# rac-1 (Small GTPase RAC) in Neurospora crassa

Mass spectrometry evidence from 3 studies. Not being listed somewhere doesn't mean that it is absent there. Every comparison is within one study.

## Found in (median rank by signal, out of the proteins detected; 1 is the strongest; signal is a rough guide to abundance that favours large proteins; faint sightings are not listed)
- cultured cells | #950 of 3200 (2 studies, 940 to 960)
- conidia | #1300 of 3600 (1 study)
- mycelium | #1300 of 3600 (1 study)